**Protein content of cultured normal human dermal fibroblasts [1-209 of 5023]**

Normal human dermal fibroblasts, the main matrix-producing cells of the skin's connective tissue, were grown in culture and lysed whole. These unconverted cells were the starting material for a study that turned fibroblasts into adipocyte-like cells.

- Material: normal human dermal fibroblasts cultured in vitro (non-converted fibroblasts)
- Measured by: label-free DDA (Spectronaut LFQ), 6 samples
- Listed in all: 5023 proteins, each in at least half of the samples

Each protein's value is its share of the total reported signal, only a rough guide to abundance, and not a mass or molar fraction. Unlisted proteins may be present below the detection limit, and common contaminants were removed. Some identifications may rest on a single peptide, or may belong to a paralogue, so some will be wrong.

| rank | gene | accession | protein name | share (%) |
| --- | --- | --- | --- | --- |
| 1 | VIM | P08670 | Vimentin | 2.4 |
| 2 | ACTG1 | P63261 | Actin, cytoplasmic 2 | 2.2 |
| 3 | GAPDH | P04406 | Glyceraldehyde-3-phosphate dehydrogenase | 1.1 |
| 4 | TUBA1B | P68363 | Tubulin alpha-1B chain | 1 |
| 5 | ANXA5 | P08758 | Annexin A5 | 0.95 |
| 6 | EEF1A1 | P68104 | Elongation factor 1-alpha 1 | 0.84 |
| 7 | ANXA2 | P07355 | Annexin A2 | 0.84 |
| 8 | PKM | P14618 | Pyruvate kinase PKM | 0.77 |
| 9 | HNRNPD | Q14103 | Heterogeneous nuclear ribonucleoprotein D0 | 0.72 |
| 10 | LDHA | P00338 | L-lactate dehydrogenase A chain | 0.69 |
| 11 | ANXA1 | P04083 | Annexin A1 | 0.63 |
| 12 | PTMA | P06454 | Prothymosin alpha | 0.62 |
| 13 | LMNA | P02545 | Prelamin-A/C | 0.58 |
| 14 | FN1 | P02751 | Fibronectin | 0.58 |
| 15 | AHNAK | Q09666 | Neuroblast differentiation-associated protein AHNAK | 0.58 |
| 16 | TUBB4B | P68371 | Tubulin beta-4B chain | 0.58 |
| 17 | HSPB1 | P04792 | Heat shock protein beta-1 | 0.56 |
| 18 | ENO1 | P06733 | Alpha-enolase | 0.54 |
| 19 | CFL1 | P23528 | Cofilin-1 | 0.52 |
| 20 | ACTN1 | P12814 | Alpha-actinin-1 | 0.51 |
| 21 | CALR | P27797 | Calreticulin | 0.5 |
| 22 | PFN1 | P07737 | Profilin-1 | 0.48 |
| 23 | S100A4 | P26447 | Protein S100-A4 | 0.47 |
| 24 | P4HB | P07237 | Protein disulfide-isomerase | 0.46 |
| 25 | RPS13 | P62277 | Small ribosomal subunit protein uS15 | 0.44 |
| 26 | PPIA | P62937 | Peptidyl-prolyl cis-trans isomerase A | 0.44 |
| 27 | HSPA8 | P11142 | Heat shock cognate 71 kDa protein | 0.41 |
| 28 | FLNA | P21333 | Filamin-A | 0.41 |
| 29 | MYL6 | P60660 | Myosin light polypeptide 6 | 0.4 |
| 30 | YWHAE | P62258 | 14-3-3 protein epsilon | 0.38 |
| 31 | MYH9 | P35579 | Myosin-9 | 0.37 |
| 32 | S100A6 | P06703 | Protein S100-A6 | 0.35 |
| 33 | TPM4 | A0A2R8YHD2 | Tropomyosin 4 | 0.33 |
| 34 | ALDOA | P04075 | Fructose-bisphosphate aldolase A | 0.33 |
| 35 | HSPA5 | P11021 | Endoplasmic reticulum chaperone BiP | 0.33 |
| 36 | LGALS1 | P09382 | Galectin-1 | 0.33 |
| 37 | HSP90AA1 | P07900 | Heat shock protein HSP 90-alpha | 0.32 |
| 38 | CALU | O43852 | Calumenin | 0.32 |
| 39 | ANPEP | P15144 | Aminopeptidase N | 0.32 |
| 40 | HSP90B1 | P14625 | Endoplasmin | 0.32 |
| 41 | PPIB | P23284 | Peptidyl-prolyl cis-trans isomerase B | 0.31 |
| 42 | PRDX1 | Q06830 | Peroxiredoxin-1 | 0.31 |
| 43 | PGK1 | P00558 | Phosphoglycerate kinase 1 | 0.3 |
| 44 | PGAM1 | P18669 | Phosphoglycerate mutase 1 | 0.3 |
| 45 | LGALS3 | P17931 | Galectin-3 | 0.28 |
| 46 | TPI1 | P60174 | Triosephosphate isomerase | 0.27 |
| 47 | TAGLN2 | P37802 | Transgelin-2 | 0.27 |
| 48 | GSN | P06396 | Gelsolin | 0.26 |
| 49 | CAV1 | Q03135 | Caveolin-1 | 0.26 |
| 50 | COL6A3 | P12111 | Collagen alpha-3(VI) chain | 0.26 |
| 51 | SERPINH1 | P50454 | Serpin H1 | 0.26 |
| 52 | FLNC | Q14315 | Filamin-C | 0.25 |
| 53 | TUBB | P07437 | Tubulin beta chain | 0.25 |
| 54 | ANXA6 | A0A0S2Z377 | Annexin | 0.25 |
| 55 | YWHAZ | P63104 | 14-3-3 protein zeta/delta | 0.24 |
| 56 | CALD1 | Q05682 | Caldesmon | 0.24 |
| 57 | DPYSL2 | A0A1C7CYX9 | Dihydropyrimidinase like 2 | 0.24 |
| 58 | H4C1 | P62805 | Histone H4 | 0.23 |
| 59 | CKAP4 | Q07065 | Cytoskeleton-associated protein 4 | 0.22 |
| 60 | LAMP1 | P11279 | Lysosome-associated membrane glycoprotein 1 | 0.22 |
| 61 | CAVIN1 | Q6NZI2 | Caveolae-associated protein 1 | 0.22 |
| 62 | VAT1 | Q99536 | Synaptic vesicle membrane protein VAT-1 homolog | 0.21 |
| 63 | PDIA3 | P30101 | Protein disulfide-isomerase A3 | 0.21 |
| 64 | CALM1/CALM2/CALM3 | P0DP23 | Calmodulin-1 | 0.21 |
| 65 | HEXB | P07686 | Beta-hexosaminidase subunit beta | 0.21 |
| 66 | SDC3 | O75056 | Syndecan-3 | 0.21 |
| 67 | EHBP1L1 | Q8N3D4 | EH domain-binding protein 1-like protein 1 | 0.21 |
| 68 | TAGLN | Q01995 | Transgelin | 0.21 |
| 69 | ATP5F1B | P06576 | ATP synthase F(1) complex subunit beta, mitochondrial | 0.2 |
| 70 | CANX | P27824 | Calnexin | 0.2 |
| 71 | H2BC11/H2BC17/H2BC3/… | P06899 | Histone H2B type 1-J | 0.2 |
| 72 | RDX | P35241 | Radixin | 0.19 |
| 73 | COL6A1 | P12109 | Collagen alpha-1(VI) chain | 0.19 |
| 74 | S100A11 | P31949 | Protein S100-A11 | 0.19 |
| 75 | GNPDA1 | P46926 | Glucosamine-6-phosphate deaminase 1 | 0.19 |
| 76 | PLEC | Q15149 | Plectin | 0.19 |
| 77 | SOD2 | P04179 | Superoxide dismutase [Mn], mitochondrial | 0.19 |
| 78 | CRYAB | E9PJL7 | Crystallin alpha B | 0.19 |
| 79 | EEF2 | P13639 | Elongation factor 2 | 0.19 |
| 80 | PRDX4 | Q13162 | Peroxiredoxin-4 | 0.18 |
| 81 | ACTN4 | O43707 | Alpha-actinin-4 | 0.18 |
| 82 | GSKIP | Q9P0R6 | GSK3B-interacting protein | 0.18 |
| 83 | GSTP1 | P09211 | Glutathione S-transferase P | 0.18 |
| 84 | NME2 | P22392 | Nucleoside diphosphate kinase B | 0.18 |
| 85 | HNRNPC | P07910 | Heterogeneous nuclear ribonucleoproteins C1/C2 | 0.18 |
| 86 | HSP90AB1 | P08238 | Heat shock protein HSP 90-beta | 0.17 |
| 87 | RTN4 | Q9NQC3 | Reticulon-4 | 0.17 |
| 88 | PMPCB | O75439 | Mitochondrial-processing peptidase subunit beta | 0.17 |
| 89 | EIF3L | Q9Y262 | Eukaryotic translation initiation factor 3 subunit L | 0.17 |
| 90 | PRDX6 | P30041 | Peroxiredoxin-6 | 0.17 |
| 91 | CLTC | Q00610 | Clathrin heavy chain 1 | 0.17 |
| 92 | GMPR2 | Q9P2T1 | GMP reductase 2 | 0.17 |
| 93 | GSTO1 | P78417 | Glutathione S-transferase omega-1 | 0.17 |
| 94 | HTRA1 | Q92743 | Serine protease HTRA1 | 0.17 |
| 95 | ACTA2 | P62736 | Actin, aortic smooth muscle | 0.16 |
| 96 | AP2M1 | Q96CW1 | AP-2 complex subunit mu | 0.16 |
| 97 | CTSD | P07339 | Cathepsin D | 0.16 |
| 98 | ATP5F1A | P25705 | ATP synthase F(1) complex subunit alpha, mitochondrial | 0.15 |
| 99 | H2AZ1/H2AZ2 | P0C0S5 | Histone H2A.Z | 0.15 |
| 100 | EEF1G | P26641 | Elongation factor 1-gamma | 0.15 |
| 101 | FTL | P02792 | Ferritin light chain | 0.15 |
| 102 | MSN | P26038 | Moesin | 0.15 |
| 103 | DUSP12 | Q9UNI6 | Dual specificity protein phosphatase 12 | 0.15 |
| 104 | CLIC1 | O00299 | Chloride intracellular channel protein 1 | 0.15 |
| 105 | ATP6V1G1 | O75348 | V-type proton ATPase subunit G 1 | 0.15 |
| 106 | CYB5R3 | P00387 | NADH-cytochrome b5 reductase 3 | 0.14 |
| 107 | ITGB1 | P05556 | Integrin beta-1 | 0.14 |
| 108 | CAP1 | Q01518 | Adenylyl cyclase-associated protein 1 | 0.14 |
| 109 | MVP | Q14764 | Major vault protein | 0.14 |
| 110 | TKT | P29401 | Transketolase | 0.14 |
| 111 | RAB7A | P51149 | Ras-related protein Rab-7a | 0.14 |
| 112 | GDI2 | P50395 | Rab GDP dissociation inhibitor beta | 0.14 |
| 113 | NPM1 | P06748 | Nucleophosmin | 0.14 |
| 114 | DPP4 | P27487 | Dipeptidyl peptidase 4 | 0.14 |
| 115 | DLD | P09622 | Dihydrolipoyl dehydrogenase, mitochondrial | 0.14 |
| 116 | LASP1 | Q14847 | LIM and SH3 domain protein 1 | 0.14 |
| 117 | VCL | P18206 | Vinculin | 0.14 |
| 118 | CD63 | P08962 | CD63 antigen | 0.13 |
| 119 | SLC25A6 | P12236 | ADP/ATP translocase 3 | 0.13 |
| 120 | IARS1 | P41252 | Isoleucine--tRNA ligase, cytoplasmic | 0.13 |
| 121 | MYL12A | P19105 | Myosin regulatory light chain 12A | 0.13 |
| 122 | LDHB | P07195 | L-lactate dehydrogenase B chain | 0.13 |
| 123 | RNH1 | P13489 | Ribonuclease inhibitor | 0.13 |
| 124 | AKR1C1 | Q04828 | Aldo-keto reductase family 1 member C1 | 0.13 |
| 125 | FDX2 | Q6P4F2 | Ferredoxin-2, mitochondrial | 0.13 |
| 126 | SOD1 | P00441 | Superoxide dismutase [Cu-Zn] | 0.13 |
| 127 | IQGAP1 | P46940 | Ras GTPase-activating-like protein IQGAP1 | 0.12 |
| 128 | YARS1 | P54577 | Tyrosine--tRNA ligase, cytoplasmic | 0.12 |
| 129 | PLIN3 | O60664 | Perilipin-3 | 0.12 |
| 130 | MYOF | Q9NZM1 | Myoferlin | 0.12 |
| 131 | GPI | P06744 | Glucose-6-phosphate isomerase | 0.12 |
| 132 | CTSB | P07858 | Cathepsin B | 0.12 |
| 133 | GIT2 | Q14161 | ARF GTPase-activating protein GIT2 | 0.12 |
| 134 | VCP | P55072 | Transitional endoplasmic reticulum ATPase | 0.12 |
| 135 | S100A13 | Q99584 | Protein S100-A13 | 0.12 |
| 136 | TXN | P10599 | Thioredoxin | 0.12 |
| 137 | PEBP1 | P30086 | Phosphatidylethanolamine-binding protein 1 | 0.12 |
| 138 | GPNMB | A0A3B3ISS6 | Glycoprotein nmb | 0.12 |
| 139 | ENO2 | P09104 | Gamma-enolase | 0.12 |
| 140 | RCN1 | Q15293 | Reticulocalbin-1 | 0.12 |
| 141 | WDR1 | O75083 | WD repeat-containing protein 1 | 0.12 |
| 142 | TXNDC5 | Q8NBS9 | Thioredoxin domain-containing protein 5 | 0.12 |
| 143 | CD44 | P16070 | CD44 antigen | 0.12 |
| 144 | YWHAQ | P27348 | 14-3-3 protein theta | 0.12 |
| 145 | PDIA6 | Q15084 | Protein disulfide-isomerase A6 | 0.12 |
| 146 | DCTN2 | Q13561 | Dynactin subunit 2 | 0.12 |
| 147 | VDAC1 | P21796 | Non-selective voltage-gated ion channel VDAC1 | 0.12 |
| 148 | CLIC4 | Q9Y696 | Chloride intracellular channel protein 4 | 0.12 |
| 149 | CAPZB | P47756 | F-actin-capping protein subunit beta | 0.12 |
| 150 | TPM3 | P06753 | Tropomyosin alpha-3 chain | 0.11 |
| 151 | TNC | P24821 | Tenascin | 0.11 |
| 152 | HSPD1 | P10809 | 60 kDa heat shock protein, mitochondrial | 0.11 |
| 153 | TLN1 | Q9Y490 | Talin-1 | 0.11 |
| 154 | EEF1D | P29692 | Elongation factor 1-delta | 0.11 |
| 155 | NFU1 | Q9UMS0 | NFU1 iron-sulfur cluster scaffold homolog, mitochondrial | 0.11 |
| 156 | FTH1 | P02794 | Ferritin heavy chain | 0.11 |
| 157 | CSTB | P04080 | Cystatin-B | 0.11 |
| 158 | GANAB | Q14697 | Neutral alpha-glucosidase AB | 0.11 |
| 159 | MDH2 | P40926 | Malate dehydrogenase, mitochondrial | 0.11 |
| 160 | HNRNPA2B1 | P22626 | Heterogeneous nuclear ribonucleoproteins A2/B1 | 0.11 |
| 161 | LAMP2 | P13473 | Lysosome-associated membrane glycoprotein 2 | 0.11 |
| 162 | DSTN | P60981 | Destrin | 0.11 |
| 163 | FLNB | O75369 | Filamin-B | 0.1 |
| 164 | RPS25 | P62851 | Small ribosomal subunit protein eS25 | 0.1 |
| 165 | PRDX3 | P30048 | Thioredoxin-dependent peroxide reductase, mitochondrial | 0.1 |
| 166 | COL6A2 | P12110 | Collagen alpha-2(VI) chain | 0.1 |
| 167 | STAT1 | P42224 | Signal transducer and activator of transcription 1-alpha/beta | 0.1 |
| 168 | MME | P08473 | Neprilysin | 0.1 |
| 169 | EIF5A | P63241 | Eukaryotic translation initiation factor 5A-1 | 0.1 |
| 170 | PTRHD1 | Q6GMV3 | Putative peptidyl-tRNA hydrolase PTRHD1 | 0.1 |
| 171 | SEPTIN2 | Q15019 | Septin-2 | 0.1 |
| 172 | RPL10A | P62906 | Large ribosomal subunit protein uL1 | 0.1 |
| 173 | ADH5 | P11766 | Alcohol dehydrogenase class-3 | 0.1 |
| 174 | RPSA | P08865 | Small ribosomal subunit protein uS2 | 0.1 |
| 175 | RPS19 | P39019 | Small ribosomal subunit protein eS19 | 0.098 |
| 176 | MMP14 | P50281 | Matrix metalloproteinase-14 | 0.098 |
| 177 | VDAC2 | P45880 | Non-selective voltage-gated ion channel VDAC2 | 0.097 |
| 178 | XYLB | O75191 | Xylulose kinase | 0.096 |
| 179 | PEA15 | Q15121 | Astrocytic phosphoprotein PEA-15 | 0.095 |
| 180 | DBI | P07108 | Acyl-CoA-binding protein | 0.094 |
| 181 | YWHAB | P31946 | 14-3-3 protein beta/alpha | 0.094 |
| 182 | UCHL1 | P09936 | Ubiquitin carboxyl-terminal hydrolase isozyme L1 | 0.094 |
| 183 | ARHGDIA | P52565 | Rho GDP-dissociation inhibitor 1 | 0.093 |
| 184 | PRDX2 | P32119 | Peroxiredoxin-2 | 0.093 |
| 185 | RPLP0 | P05388 | Large ribosomal subunit protein uL10 | 0.093 |
| 186 | RAB1A | P62820 | Ras-related protein Rab-1A | 0.091 |
| 187 | ACLY | P53396 | ATP-citrate synthase | 0.09 |
| 188 | HSPA1A/HSPA1B | P0DMV8 | Heat shock 70 kDa protein 1A | 0.09 |
| 189 | AKR1B1 | P15121 | Aldo-keto reductase family 1 member B1 | 0.09 |
| 190 | PDS5A | Q29RF7 | Sister chromatid cohesion protein PDS5 homolog A | 0.089 |
| 191 | HSPA9 | P38646 | Stress-70 protein, mitochondrial | 0.089 |
| 192 | HSPE1 | P61604 | 10 kDa heat shock protein, mitochondrial | 0.088 |
| 193 | SCARB2 | Q14108 | Lysosome membrane protein 2 | 0.088 |
| 194 | PLS3 | P13797 | Plastin-3 | 0.087 |
| 195 | THY1 | P04216 | Thy-1 membrane glycoprotein | 0.086 |
| 196 | RACK1 | P63244 | Small ribosomal subunit protein RACK1 | 0.085 |
| 197 | NCL | P19338 | Nucleolin | 0.085 |
| 198 | RARS1 | P54136 | Arginine--tRNA ligase, cytoplasmic | 0.084 |
| 199 | PRKCSH | K7ELL7 | Glucosidase 2 subunit beta | 0.084 |
| 200 | H1-2 | P16403 | Histone H1.2 | 0.084 |
| 201 | NT5E | P21589 | 5'-nucleotidase | 0.083 |
| 202 | PDIA4 | P13667 | Protein disulfide-isomerase A4 | 0.083 |
| 203 | PRDX5 | P30044 | Peroxiredoxin-5, mitochondrial | 0.083 |
| 204 | RPN1 | P04843 | Dolichyl-diphosphooligosaccharide--protein glycosyltransferase subunit 1 | 0.082 |
| 205 | TMSB4X | P62328 | Thymosin beta-4 | 0.082 |
| 206 | FKBP1A | P62942 | Peptidyl-prolyl cis-trans isomerase FKBP1A | 0.082 |
| 207 | RPS8 | P62241 | Small ribosomal subunit protein eS8 | 0.082 |
| 208 | HNRNPK | P61978 | Heterogeneous nuclear ribonucleoprotein K | 0.081 |
| 209 | RPS2 | P15880 | Small ribosomal subunit protein uS5 | 0.08 |

Vimentin and cytoplasmic actin lead the list, followed by glycolytic enzymes such as GAPDH, LDHA, PKM and ENO1, which fits a mesenchymal cell in culture. Annexins A1, A2 and A5, S100A4 and fibronectin also rank high, typical features of dermal fibroblasts. The six replicates are cultures of the same fibroblast stock grown on different days, not cells from six donors, so they do not capture variation between people.